**Homo sapiens C1orf24 Chromosome 1 open reading frame 24, isoform CRA_a [A0A024R978]**

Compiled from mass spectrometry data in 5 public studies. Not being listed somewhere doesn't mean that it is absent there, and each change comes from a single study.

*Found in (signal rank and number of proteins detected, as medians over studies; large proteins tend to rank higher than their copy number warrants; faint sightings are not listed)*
* coronary artery smooth muscle cells | rank 710 of 3600 (2 studies, 470 to 950)
* T2 cells | rank 1200 of 4700 (1 study)
* craniopharyngioma | rank 2800 of 5300 (1 study)

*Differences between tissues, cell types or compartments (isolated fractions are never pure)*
* laser-microdissected formalin-fixed paraffin-embedded lung sections from people with idiopathic pulmonary fibrosis | blood vessels vs alveoli | 5.2× higher (n=3)